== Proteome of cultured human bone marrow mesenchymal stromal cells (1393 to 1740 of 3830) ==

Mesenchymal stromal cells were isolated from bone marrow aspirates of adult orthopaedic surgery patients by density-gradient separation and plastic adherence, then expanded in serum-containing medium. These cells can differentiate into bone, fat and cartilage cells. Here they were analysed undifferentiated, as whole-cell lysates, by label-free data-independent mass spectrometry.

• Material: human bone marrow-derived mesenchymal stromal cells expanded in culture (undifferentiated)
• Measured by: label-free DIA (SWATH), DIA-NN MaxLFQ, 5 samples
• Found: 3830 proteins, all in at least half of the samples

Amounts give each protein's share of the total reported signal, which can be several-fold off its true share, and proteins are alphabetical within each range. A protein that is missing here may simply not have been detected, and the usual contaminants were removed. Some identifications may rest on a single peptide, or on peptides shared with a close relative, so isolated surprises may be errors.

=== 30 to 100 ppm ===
{"Gene": "ABCF1", "Protein name": "ATP-binding cassette sub-family F member 1"}
{"Gene": "ABI1", "Protein name": "Abl interactor 1"}
{"Gene": "ACAD9", "Protein name": "Complex I assembly factor ACAD9, mitochondrial"}
{"Gene": "ACADSB", "Protein name": "Short/branched chain specific acyl-CoA dehydrogenase, mitochondrial"}
{"Gene": "ACAN", "Protein name": "Aggrecan core protein"}
{"Gene": "ACSL3", "Protein name": "Fatty acid CoA ligase Acsl3"}
{"Gene": "ADAR", "Protein name": "Double-stranded RNA-specific adenosine deaminase"}
{"Gene": "ADRM1", "Protein name": "Proteasomal ubiquitin receptor ADRM1"}
{"Gene": "AFG3L2", "Protein name": "Mitochondrial inner membrane m-AAA protease component AFG3L2"}
{"Gene": "AGK", "Protein name": "Acylglycerol kinase, mitochondrial"}
{"Gene": "AGO2", "Protein name": "Protein argonaute-2"}
{"Gene": "AGPAT1", "Protein name": "1-acyl-sn-glycerol-3-phosphate acyltransferase alpha"}
{"Gene": "AGPS", "Protein name": "Alkyldihydroxyacetonephosphate synthase, peroxisomal"}
{"Gene": "AGTRAP", "Protein name": "Type-1 angiotensin II receptor-associated protein"}
{"Gene": "AHSA1", "Protein name": "Activator of 90 kDa heat shock protein ATPase homolog 1"}
{"Gene": "AKR1D1", "Protein name": "Aldo-keto reductase family 1 member D1"}
{"Gene": "AMPD2", "Protein name": "AMP deaminase 2"}
{"Gene": "ANO10", "Protein name": "Anoctamin-10"}
{"Gene": "AP1G1", "Protein name": "AP-1 complex subunit gamma-1"}
{"Gene": "AP1M1", "Protein name": "AP-1 complex subunit mu-1"}
{"Gene": "AP3B1", "Protein name": "AP-3 complex subunit beta-1"}
{"Gene": "AP3S1", "Protein name": "AP-3 complex subunit sigma-1"}
{"Gene": "APEH", "Protein name": "Acylamino-acid-releasing enzyme"}
{"Gene": "API5", "Protein name": "Apoptosis inhibitor 5"}
{"Gene": "APOO", "Protein name": "MICOS complex subunit MIC26"}
{"Gene": "APPL2", "Protein name": "DCC-interacting protein 13-beta"}
{"Gene": "ARF5", "Protein name": "ADP-ribosylation factor 5"}
{"Gene": "ARL2", "Protein name": "ADP-ribosylation factor-like protein 2"}
{"Gene": "ARMCX3", "Protein name": "Armadillo repeat-containing X-linked protein 3"}
{"Gene": "ATG3", "Protein name": "Ubiquitin-like-conjugating enzyme ATG3"}
{"Gene": "ATP13A1", "Protein name": "Endoplasmic reticulum transmembrane helix translocase"}
{"Gene": "ATP1B1", "Protein name": "Sodium/potassium-transporting ATPase subunit beta-1"}
{"Gene": "ATP6AP1", "Protein name": "V-type proton ATPase subunit S1"}
{"Gene": "ATP6AP2", "Protein name": "Renin receptor"}
{"Gene": "ATP6V0A1", "Protein name": "V-type proton ATPase 116 kDa subunit a 1"}
{"Gene": "ATP6V1E1", "Protein name": "V-type proton ATPase subunit E 1"}
{"Gene": "BAG3", "Protein name": "BAG family molecular chaperone regulator 3"}
{"Gene": "BAX", "Protein name": "Apoptosis regulator BAX"}
{"Gene": "BAZ1A", "Protein name": "Bromodomain adjacent to zinc finger domain protein 1A"}
{"Gene": "BCAT1", "Protein name": "Branched-chain-amino-acid aminotransferase, cytosolic"}
{"Gene": "BCL2L13", "Protein name": "Bcl-2-like protein 13"}
{"Gene": "BTF3L4", "Protein name": "Transcription factor BTF3 homolog 4"}
{"Gene": "BZW2", "Protein name": "eIF5-mimic protein 1"}
{"Gene": "C11orf68", "Protein name": "UPF0696 protein C11orf68"}
{"Gene": "CACYBP", "Protein name": "Calcyclin-binding protein"}
{"Gene": "CAPG", "Protein name": "Macrophage-capping protein"}
{"Gene": "CARM1", "Protein name": "Histone-arginine methyltransferase CARM1"}
{"Gene": "CCDC181", "Protein name": "Coiled-coil domain-containing protein 181"}
{"Gene": "CCDC47", "Protein name": "PAT complex subunit CCDC47"}
{"Gene": "CD276", "Protein name": "CD276 antigen"}
{"Gene": "CDV3", "Protein name": "Protein CDV3 homolog"}
{"Gene": "CELF1", "Protein name": "CUGBP Elav-like family member 1"}
{"Gene": "CERS2", "Protein name": "Ceramide synthase 2"}
{"Gene": "CFAP70", "Protein name": "Cilia- and flagella-associated protein 70"}
{"Gene": "CFAP77", "Protein name": "Cilia- and flagella-associated protein 77"}
{"Gene": "CHMP2A", "Protein name": "Charged multivesicular body protein 2a"}
{"Gene": "CHMP4B", "Protein name": "Charged multivesicular body protein 4b"}
{"Gene": "CISD1", "Protein name": "CDGSH iron-sulfur domain-containing protein 1"}
{"Gene": "CISD2", "Protein name": "CDGSH iron-sulfur domain-containing protein 2"}
{"Gene": "CKAP5", "Protein name": "Cytoskeleton-associated protein 5"}
{"Gene": "CLMP", "Protein name": "CXADR-like membrane protein"}
{"Gene": "CLN5", "Protein name": "Bis(monoacylglycero)phosphate synthase CLN5"}
{"Gene": "CLPP", "Protein name": "ATP-dependent Clp protease proteolytic subunit, mitochondrial"}
{"Gene": "CMAS", "Protein name": "N-acylneuraminate cytidylyltransferase"}
{"Gene": "CNPY4", "Protein name": "Protein canopy homolog 4"}
{"Gene": "COL15A1", "Protein name": "Collagen alpha-1(XV) chain"}
{"Gene": "COLGALT2", "Protein name": "Procollagen galactosyltransferase 2"}
{"Gene": "COPS2", "Protein name": "COP9 signalosome complex subunit 2"}
{"Gene": "COPS3", "Protein name": "COP9 signalosome complex subunit 3"}
{"Gene": "COPS5", "Protein name": "COP9 signalosome complex subunit 5"}
{"Gene": "COPS6", "Protein name": "COP9 signalosome complex subunit 6"}
{"Gene": "COPZ1", "Protein name": "Coatomer subunit zeta-1"}
{"Gene": "CORO2B", "Protein name": "Coronin-2B"}
{"Gene": "COX7C", "Protein name": "Cytochrome c oxidase subunit 7C, mitochondrial"}
{"Gene": "CPOX", "Protein name": "Oxygen-dependent coproporphyrinogen-III oxidase, mitochondrial"}
{"Gene": "CRKL", "Protein name": "Crk-like protein"}
{"Gene": "CTBP2", "Protein name": "C-terminal-binding protein 2"}
{"Gene": "DCN", "Protein name": "Decorin"}
{"Gene": "DCTN4", "Protein name": "Dynactin subunit 4"}
{"Gene": "DDR2", "Protein name": "Discoidin domain-containing receptor 2"}
{"Gene": "DDRGK1", "Protein name": "DDRGK domain-containing protein 1"}
{"Gene": "DDX21", "Protein name": "Nucleolar RNA helicase 2"}
{"Gene": "DEPTOR", "Protein name": "DEP domain-containing mTOR-interacting protein"}
{"Gene": "DKC1", "Protein name": "H/ACA ribonucleoprotein complex subunit DKC1"}
{"Gene": "DLG1", "Protein name": "Disks large homolog 1"}
{"Gene": "DNAJA1", "Protein name": "DnaJ homolog subfamily A member 1"}
{"Gene": "DNAJC10", "Protein name": "DnaJ homolog subfamily C member 10"}
{"Gene": "DNAJC8", "Protein name": "DnaJ homolog subfamily C member 8"}
{"Gene": "DNM2", "Protein name": "Dynamin-2"}
{"Gene": "DPM3", "Protein name": "Dolichol-phosphate mannosyltransferase subunit 3"}
{"Gene": "DR1", "Protein name": "Protein Dr1"}
{"Gene": "ECHDC1", "Protein name": "Ethylmalonyl-CoA decarboxylase"}
{"Gene": "EEF1E1", "Protein name": "Eukaryotic translation elongation factor 1 epsilon-1"}
{"Gene": "EHD4", "Protein name": "EH domain-containing protein 4"}
{"Gene": "EIF2A", "Protein name": "Eukaryotic translation initiation factor 2A"}
{"Gene": "EIF2S3", "Protein name": "Eukaryotic translation initiation factor 2 subunit 3"}
{"Gene": "EIF3H", "Protein name": "Eukaryotic translation initiation factor 3 subunit H"}
{"Gene": "EIF3M", "Protein name": "Eukaryotic translation initiation factor 3 subunit M"}
{"Gene": "ELMO2", "Protein name": "Engulfment and cell motility protein 2"}
{"Gene": "ELMOD2", "Protein name": "ELMO domain-containing protein 2"}
{"Gene": "ELOC", "Protein name": "Elongin-C"}
{"Gene": "EMC2", "Protein name": "ER membrane protein complex subunit 2"}
{"Gene": "EMC7", "Protein name": "Endoplasmic reticulum membrane protein complex subunit 7"}
{"Gene": "EMILIN2", "Protein name": "EMILIN-2"}
{"Gene": "EML4", "Protein name": "Echinoderm microtubule-associated protein-like 4"}
{"Gene": "EPN1", "Protein name": "Epsin-1"}
{"Gene": "ERH", "Protein name": "Enhancer of rudimentary homolog"}
{"Gene": "EXD2", "Protein name": "Exonuclease 3'-5' domain-containing protein 2"}
{"Gene": "F13A1", "Protein name": "Coagulation factor XIII A chain"}
{"Gene": "FAHD1", "Protein name": "Oxaloacetate tautomerase FAHD1, mitochondrial"}
{"Gene": "FAM98A", "Protein name": "Protein FAM98A"}
{"Gene": "FAM98B", "Protein name": "Protein FAM98B"}
{"Gene": "FARP1", "Protein name": "FERM, ARHGEF and pleckstrin domain-containing protein 1"}
{"Gene": "FKBP4", "Protein name": "Peptidyl-prolyl cis-trans isomerase FKBP4"}
{"Gene": "FLII", "Protein name": "Protein flightless-1 homolog"}
{"Gene": "FNDC3B", "Protein name": "Fibronectin type III domain-containing protein 3B"}
{"Gene": "FXR1", "Protein name": "RNA-binding protein FXR1"}
{"Gene": "G3BP2", "Protein name": "Ras GTPase-activating protein-binding protein 2"}
{"Gene": "GART", "Protein name": "Trifunctional purine biosynthetic protein adenosine-3"}
{"Gene": "GCN1", "Protein name": "Stalled ribosome sensor GCN1"}
{"Gene": "GFUS", "Protein name": "GDP-L-fucose synthase"}
{"Gene": "GMDS", "Protein name": "GDP-mannose 4,6 dehydratase"}
{"Gene": "GMPPB", "Protein name": "Mannose-1-phosphate guanylyltransferase catalytic subunit beta"}
{"Gene": "GMPS", "Protein name": "GMP synthase [glutamine-hydrolyzing]"}
{"Gene": "GNA13", "Protein name": "Guanine nucleotide-binding protein subunit alpha-13"}
{"Gene": "GNG5", "Protein name": "Guanine nucleotide-binding protein G(I)/G(S)/G(O) subunit gamma-5"}
{"Gene": "GNPDA2", "Protein name": "Glucosamine-6-phosphate deaminase 2"}
{"Gene": "GOLGA3", "Protein name": "Golgin subfamily A member 3"}
{"Gene": "GOPC", "Protein name": "Golgi-associated PDZ and coiled-coil motif-containing protein"}
{"Gene": "GORASP2", "Protein name": "Golgi reassembly-stacking protein 2"}
{"Gene": "GPC4", "Protein name": "Glypican-4"}
{"Gene": "GPX7", "Protein name": "Glutathione peroxidase 7"}
{"Gene": "GRSF1", "Protein name": "G-rich sequence factor 1"}
{"Gene": "GSTM3", "Protein name": "Glutathione S-transferase Mu 3"}
{"Gene": "GTF2I", "Protein name": "General transcription factor II-I"}
{"Gene": "H1-10", "Protein name": "Histone H1.10"}
{"Gene": "HARS1", "Protein name": "Histidine--tRNA ligase, cytoplasmic"}
{"Gene": "HEBP1", "Protein name": "Heme-binding protein 1"}
{"Gene": "HEBP2", "Protein name": "Heme-binding protein 2"}
{"Gene": "HERC4", "Protein name": "Probable E3 ubiquitin-protein ligase HERC4"}
{"Gene": "HMGCL", "Protein name": "Hydroxymethylglutaryl-CoA lyase, mitochondrial"}
{"Gene": "HMOX2", "Protein name": "Heme oxygenase 2"}
{"Gene": "HOOK3", "Protein name": "Protein Hook homolog 3"}
{"Gene": "HTRA1", "Protein name": "Serine protease HTRA1"}
{"Gene": "HTRA4", "Protein name": "Serine protease HTRA4"}
{"Gene": "HUWE1", "Protein name": "E3 ubiquitin-protein ligase HUWE1"}
{"Gene": "IAH1", "Protein name": "Isoamyl acetate-hydrolyzing esterase 1 homolog"}
{"Gene": "ILVBL", "Protein name": "2-hydroxyacyl-CoA lyase 2"}
{"Gene": "INF2", "Protein name": "Inverted formin-2"}
{"Gene": "ITPR3", "Protein name": "Inositol 1,4,5-trisphosphate-gated calcium channel ITPR3"}
{"Gene": "JAGN1", "Protein name": "Protein jagunal homolog 1"}
{"Gene": "JAM3", "Protein name": "Junctional adhesion molecule C"}
{"Gene": "KPNA3", "Protein name": "Importin subunit alpha-4"}
{"Gene": "KRTCAP2", "Protein name": "Dolichyl-diphosphooligosaccharide--protein glycosyltransferase subunit KCP2"}
{"Gene": "KYAT3", "Protein name": "Kynurenine--oxoglutarate transaminase 3"}
{"Gene": "LAMTOR3", "Protein name": "Ragulator complex protein LAMTOR3"}
{"Gene": "LAMTOR5", "Protein name": "Ragulator complex protein LAMTOR5"}
{"Gene": "LARP1", "Protein name": "La-related protein 1"}
{"Gene": "LEPR", "Protein name": "Leptin receptor"}
{"Gene": "LMOD1", "Protein name": "Leiomodin-1"}
{"Gene": "LSM12", "Protein name": "Protein LSM12"}
{"Gene": "LSS", "Protein name": "Lanosterol synthase"}
{"Gene": "LTA4H", "Protein name": "Leukotriene A-4 hydrolase"}
{"Gene": "LTBP2", "Protein name": "Latent-transforming growth factor beta-binding protein 2"}
{"Gene": "LUM", "Protein name": "Lumican"}
{"Gene": "MACF1", "Protein name": "Microtubule-actin cross-linking factor 1, isoforms 1/2/3/4/5"}
{"Gene": "MAP1S", "Protein name": "Microtubule-associated protein 1S"}
{"Gene": "MARVELD1", "Protein name": "MARVEL domain-containing protein 1"}
{"Gene": "MAT2B", "Protein name": "Methionine adenosyltransferase 2 subunit beta"}
{"Gene": "MAVS", "Protein name": "Mitochondrial antiviral-signaling protein"}
{"Gene": "ME1", "Protein name": "NADP-dependent malic enzyme"}
{"Gene": "MEAK7", "Protein name": "MTOR-associated protein MEAK7"}
{"Gene": "MELTF", "Protein name": "Melanotransferrin"}
{"Gene": "MFSD10", "Protein name": "Major facilitator superfamily domain-containing protein 10"}
{"Gene": "MGST2", "Protein name": "Microsomal glutathione S-transferase 2"}
{"Gene": "MMUT", "Protein name": "Methylmalonyl-CoA mutase, mitochondrial"}
{"Gene": "MRPL40", "Protein name": "Large ribosomal subunit protein mL40"}
{"Gene": "MRPS16", "Protein name": "Small ribosomal subunit protein bS16m"}
{"Gene": "MRPS17", "Protein name": "Small ribosomal subunit protein uS17m"}
{"Gene": "MRPS23", "Protein name": "Small ribosomal subunit protein mS23"}
{"Gene": "MT-CO1", "Protein name": "Cytochrome c oxidase subunit 1"}
{"Gene": "MT-ND2", "Protein name": "NADH-ubiquinone oxidoreductase chain 2"}
{"Gene": "MTX1", "Protein name": "Metaxin-1"}
{"Gene": "MTX2", "Protein name": "Metaxin-2"}
{"Gene": "NAPG", "Protein name": "Gamma-soluble NSF attachment protein"}
{"Gene": "NCKAP1", "Protein name": "Nck-associated protein 1"}
{"Gene": "NDUFA11", "Protein name": "NADH dehydrogenase [ubiquinone] 1 alpha subcomplex subunit 11"}
{"Gene": "NDUFA2", "Protein name": "NADH dehydrogenase [ubiquinone] 1 alpha subcomplex subunit 2"}
{"Gene": "NDUFA6", "Protein name": "NADH dehydrogenase [ubiquinone] 1 alpha subcomplex subunit 6"}
{"Gene": "NDUFAB1", "Protein name": "Acyl carrier protein, mitochondrial"}
{"Gene": "NDUFB1", "Protein name": "NADH dehydrogenase [ubiquinone] 1 beta subcomplex subunit 1"}
{"Gene": "NDUFB3", "Protein name": "NADH dehydrogenase [ubiquinone] 1 beta subcomplex subunit 3"}
{"Gene": "NDUFC2", "Protein name": "NADH dehydrogenase [ubiquinone] 1 subunit C2"}
{"Gene": "NDUFS4", "Protein name": "NADH dehydrogenase [ubiquinone] iron-sulfur protein 4, mitochondrial"}
{"Gene": "NDUFS5", "Protein name": "NADH dehydrogenase [ubiquinone] iron-sulfur protein 5"}
{"Gene": "NECTIN2", "Protein name": "Nectin-2"}
{"Gene": "NEU1", "Protein name": "Sialidase-1"}
{"Gene": "NMT1", "Protein name": "Glycylpeptide N-tetradecanoyltransferase 1"}
{"Gene": "NOP2", "Protein name": "28S rRNA (cytosine(4447)-C(5))-methyltransferase"}
{"Gene": "NPC1", "Protein name": "NPC intracellular cholesterol transporter 1"}
{"Gene": "NRM", "Protein name": "Nurim"}
{"Gene": "NRP1", "Protein name": "Neuropilin-1"}
{"Gene": "NSFL1C", "Protein name": "NSFL1 cofactor p47"}
{"Gene": "NUDT5", "Protein name": "ADP-sugar pyrophosphatase"}
{"Gene": "NUMA1", "Protein name": "Nuclear mitotic apparatus protein 1"}
{"Gene": "NUP205", "Protein name": "Nuclear pore complex protein Nup205"}
{"Gene": "NUP93", "Protein name": "Nuclear pore complex protein Nup93"}
{"Gene": "OPA1", "Protein name": "Dynamin-like GTPase OPA1, mitochondrial"}
{"Gene": "OSBPL8", "Protein name": "Oxysterol-binding protein-related protein 8"}
{"Gene": "OSTF1", "Protein name": "Osteoclast-stimulating factor 1"}
{"Gene": "OXSR1", "Protein name": "Serine/threonine-protein kinase OSR1"}
{"Gene": "P3H4", "Protein name": "Endoplasmic reticulum protein SC65"}
{"Gene": "PACSIN2", "Protein name": "Protein kinase C and casein kinase substrate in neurons protein 2"}
{"Gene": "PAPSS1", "Protein name": "Bifunctional 3'-phosphoadenosine 5'-phosphosulfate synthase 1"}
{"Gene": "PCNA", "Protein name": "Proliferating cell nuclear antigen"}
{"Gene": "PCOLCE", "Protein name": "Procollagen C-endopeptidase enhancer 1"}
{"Gene": "PDCD10", "Protein name": "Programmed cell death protein 10"}
{"Gene": "PDHX", "Protein name": "Pyruvate dehydrogenase protein X component, mitochondrial"}
{"Gene": "PDXK", "Protein name": "Pyridoxal kinase"}
{"Gene": "PFDN2", "Protein name": "Prefoldin subunit 2"}
{"Gene": "PGAM5", "Protein name": "Serine/threonine-protein phosphatase PGAM5, mitochondrial"}
{"Gene": "PGM3", "Protein name": "Phosphoacetylglucosamine mutase"}
{"Gene": "PIGK", "Protein name": "GPI-anchor transamidase"}
{"Gene": "PLCD1", "Protein name": "1-phosphatidylinositol 4,5-bisphosphate phosphodiesterase delta-1"}
{"Gene": "PLEKHO2", "Protein name": "Pleckstrin homology domain-containing family O member 2"}
{"Gene": "PLGRKT", "Protein name": "Plasminogen receptor (KT)"}
{"Gene": "PLSCR3", "Protein name": "Phospholipid scramblase 3"}
{"Gene": "PLSCR4", "Protein name": "Phospholipid scramblase 4"}
{"Gene": "PMPCA", "Protein name": "Mitochondrial-processing peptidase subunit alpha"}
{"Gene": "PNP", "Protein name": "Purine nucleoside phosphorylase"}
{"Gene": "PNPT1", "Protein name": "Polyribonucleotide nucleotidyltransferase 1, mitochondrial"}
{"Gene": "PPFIBP1", "Protein name": "Liprin-beta-1"}
{"Gene": "PPIH", "Protein name": "Peptidyl-prolyl cis-trans isomerase H"}
{"Gene": "PPP1CC", "Protein name": "Serine/threonine-protein phosphatase PP1-gamma catalytic subunit"}
{"Gene": "PPP1R7", "Protein name": "Protein phosphatase 1 regulatory subunit 7"}
{"Gene": "PPT1", "Protein name": "Palmitoyl-protein thioesterase 1"}
{"Gene": "PRKAG1", "Protein name": "5'-AMP-activated protein kinase subunit gamma-1"}
{"Gene": "PRKRA", "Protein name": "Interferon-inducible double-stranded RNA-dependent protein kinase activator A"}
{"Gene": "PRPF8", "Protein name": "Pre-mRNA-processing-splicing factor 8"}
{"Gene": "PSMB9", "Protein name": "Proteasome subunit beta type-9"}
{"Gene": "PSPC1", "Protein name": "Paraspeckle component 1"}
{"Gene": "PTGES3", "Protein name": "Prostaglandin E synthase 3"}
{"Gene": "PTGR1", "Protein name": "Prostaglandin reductase 1"}
{"Gene": "PTGS1", "Protein name": "Prostaglandin G/H synthase 1"}
{"Gene": "PTMS", "Protein name": "Parathymosin"}
{"Gene": "PTPA", "Protein name": "Serine/threonine-protein phosphatase 2A activator"}
{"Gene": "PTPN1", "Protein name": "Tyrosine-protein phosphatase non-receptor type 1"}
{"Gene": "PURB", "Protein name": "Transcriptional regulator protein Pur-beta"}
{"Gene": "PYCR2", "Protein name": "Pyrroline-5-carboxylate reductase 2"}
{"Gene": "RAB3A", "Protein name": "Ras-related protein Rab-3A"}
{"Gene": "RAB5B", "Protein name": "Ras-related protein Rab-5B"}
{"Gene": "RAB8B", "Protein name": "Ras-related protein Rab-8B"}
{"Gene": "RAD23A", "Protein name": "UV excision repair protein RAD23 homolog A"}
{"Gene": "RAD50", "Protein name": "DNA repair protein RAD50"}
{"Gene": "RALB", "Protein name": "Ras-related protein Ral-B"}
{"Gene": "RANGAP1", "Protein name": "Ran GTPase-activating protein 1"}
{"Gene": "RAP2B", "Protein name": "Ras-related protein Rap-2b"}
{"Gene": "RBM39", "Protein name": "RNA-binding protein 39"}
{"Gene": "RCC1", "Protein name": "Regulator of chromosome condensation"}
{"Gene": "RETREG3", "Protein name": "Reticulophagy regulator 3"}
{"Gene": "RHEB", "Protein name": "GTP-binding protein Rheb"}
{"Gene": "RMDN3", "Protein name": "Regulator of microtubule dynamics protein 3"}
{"Gene": "RNPEP", "Protein name": "Aminopeptidase B"}
{"Gene": "RNPS1", "Protein name": "RNA-binding protein with serine-rich domain 1"}
{"Gene": "RPL36AL", "Protein name": "Ribosomal protein eL42-like"}
{"Gene": "RPL37A", "Protein name": "Large ribosomal subunit protein eL43"}
{"Gene": "SAFB", "Protein name": "Scaffold attachment factor B1"}
{"Gene": "SAR1B", "Protein name": "Small COPII coat GTPase SAR1B"}
{"Gene": "SART1", "Protein name": "U4/U6.U5 tri-snRNP-associated protein 1"}
{"Gene": "SART3", "Protein name": "Spliceosome associated factor 3, U4/U6 recycling protein"}
{"Gene": "SCAMP3", "Protein name": "Secretory carrier-associated membrane protein 3"}
{"Gene": "SCRN1", "Protein name": "Secernin-1"}
{"Gene": "SEC23IP", "Protein name": "SEC23-interacting protein"}
{"Gene": "SEC62", "Protein name": "Translocation protein SEC62"}
{"Gene": "SELENBP1", "Protein name": "Methanethiol oxidase"}
{"Gene": "SEMA3C", "Protein name": "Semaphorin-3C"}
{"Gene": "SEPTIN8", "Protein name": "Septin-8"}
{"Gene": "SERPINE1", "Protein name": "Plasminogen activator inhibitor 1"}
{"Gene": "SF3A2", "Protein name": "Splicing factor 3A subunit 2"}
{"Gene": "SH3GLB1", "Protein name": "Endophilin-B1"}
{"Gene": "SLC16A1", "Protein name": "Monocarboxylate transporter 1"}
{"Gene": "SLC1A4", "Protein name": "Neutral amino acid transporter A"}
{"Gene": "SLC35B2", "Protein name": "Adenosine 3'-phospho 5'-phosphosulfate transporter 1"}
{"Gene": "SLC44A1", "Protein name": "Choline transporter-like protein 1"}
{"Gene": "SLFN5", "Protein name": "Schlafen family member 5"}
{"Gene": "SLIT3", "Protein name": "Slit homolog 3 protein"}
{"Gene": "SMC1A", "Protein name": "Structural maintenance of chromosomes protein 1A"}
{"Gene": "SNRNP200", "Protein name": "U5 small nuclear ribonucleoprotein 200 kDa helicase"}
{"Gene": "SNRPC", "Protein name": "U1 small nuclear ribonucleoprotein C"}
{"Gene": "SNTB1", "Protein name": "Beta-1-syntrophin"}
{"Gene": "SNX12", "Protein name": "Sorting nexin-12"}
{"Gene": "SNX18", "Protein name": "Sorting nexin-18"}
{"Gene": "SNX2", "Protein name": "Sorting nexin-2"}
{"Gene": "SPAG9", "Protein name": "C-Jun-amino-terminal kinase-interacting protein 4"}
{"Gene": "SPTLC1", "Protein name": "Serine palmitoyltransferase 1"}
{"Gene": "SRC", "Protein name": "Proto-oncogene tyrosine-protein kinase Src"}
{"Gene": "SRRM2", "Protein name": "Serine/arginine repetitive matrix protein 2"}
{"Gene": "SRRT", "Protein name": "Serrate RNA effector molecule homolog"}
{"Gene": "SRSF6", "Protein name": "Serine/arginine-rich splicing factor 6"}
{"Gene": "STAU1", "Protein name": "Double-stranded RNA-binding protein Staufen homolog 1"}
{"Gene": "STEAP3", "Protein name": "Metalloreductase STEAP3"}
{"Gene": "SUGT1", "Protein name": "Protein SGT1 homolog"}
{"Gene": "SUSD2", "Protein name": "Sushi domain-containing protein 2"}
{"Gene": "TAPBP", "Protein name": "Tapasin"}
{"Gene": "TBCB", "Protein name": "Tubulin-folding cofactor B"}
{"Gene": "TBL2", "Protein name": "Transducin beta-like protein 2"}
{"Gene": "TCEA1", "Protein name": "Transcription elongation factor A protein 1"}
{"Gene": "TCIRG1", "Protein name": "V-type proton ATPase 116 kDa subunit a 3"}
{"Gene": "TES", "Protein name": "Testin"}
{"Gene": "TIAL1", "Protein name": "Nucleolysin TIAR"}
{"Gene": "TIMM44", "Protein name": "Mitochondrial import inner membrane translocase subunit TIM44"}
{"Gene": "TJP1", "Protein name": "Tight junction protein 1"}
{"Gene": "TLN2", "Protein name": "Talin-2"}
{"Gene": "TMBIM6", "Protein name": "Bax inhibitor 1"}
{"Gene": "TMED1", "Protein name": "Transmembrane emp24 domain-containing protein 1"}
{"Gene": "TMED4", "Protein name": "Transmembrane emp24 domain-containing protein 4"}
{"Gene": "TMEM106B", "Protein name": "Transmembrane protein 106B"}
{"Gene": "TMEM11", "Protein name": "Transmembrane protein 11, mitochondrial"}
{"Gene": "TMEM14C", "Protein name": "Transmembrane protein 14C"}
{"Gene": "TMEM214", "Protein name": "Transmembrane protein 214"}
{"Gene": "TMEM258", "Protein name": "Dolichyl-diphosphooligosaccharide--protein glycosyltransferase subunit TMEM258"}
{"Gene": "TP53BP1", "Protein name": "TP53-binding protein 1"}
{"Gene": "TPP2", "Protein name": "Tripeptidyl-peptidase 2"}
{"Gene": "TPR", "Protein name": "Nucleoprotein TPR"}
{"Gene": "TRA2B", "Protein name": "Transformer-2 protein homolog beta"}
{"Gene": "TRAPPC3", "Protein name": "Trafficking protein particle complex subunit 3"}
{"Gene": "TRIM23", "Protein name": "E3 ubiquitin-protein ligase TRIM23"}
{"Gene": "TSFM", "Protein name": "Elongation factor Ts, mitochondrial"}
{"Gene": "TSN", "Protein name": "Translin"}
{"Gene": "TUBB1", "Protein name": "Tubulin beta-1 chain"}
{"Gene": "TXNDC17", "Protein name": "Thioredoxin domain-containing protein 17"}
{"Gene": "TXNIP", "Protein name": "Thioredoxin-interacting protein"}
{"Gene": "UBAP2L", "Protein name": "Ubiquitin-associated protein 2-like"}
{"Gene": "UBE2I", "Protein name": "SUMO-conjugating enzyme UBC9"}
{"Gene": "UBE2N", "Protein name": "Ubiquitin-conjugating enzyme E2 N"}
{"Gene": "UBE2V1", "Protein name": "Ubiquitin-conjugating enzyme E2 variant 1"}
{"Gene": "UQCRB", "Protein name": "Cytochrome b-c1 complex subunit 7"}
{"Gene": "USP9X", "Protein name": "Ubiquitin carboxyl-terminal hydrolase 9X"}
{"Gene": "VAMP3", "Protein name": "Vesicle-associated membrane protein 3"}
{"Gene": "VAMP7", "Protein name": "Vesicle-associated membrane protein 7"}
{"Gene": "VBP1", "Protein name": "Prefoldin subunit 3"}
{"Gene": "VKORC1L1", "Protein name": "Vitamin K epoxide reductase complex subunit 1-like protein 1"}
{"Gene": "VMA21", "Protein name": "Vacuolar ATPase assembly integral membrane protein VMA21"}
{"Gene": "VPS26C", "Protein name": "Vacuolar protein sorting-associated protein 26C"}
{"Gene": "WASF2", "Protein name": "Actin-binding protein WASF2"}
{"Gene": "WDR18", "Protein name": "WD repeat-containing protein 18"}
{"Gene": "YES1", "Protein name": "Tyrosine-protein kinase Yes"}
{"Gene": "YIPF5", "Protein name": "Protein YIPF5"}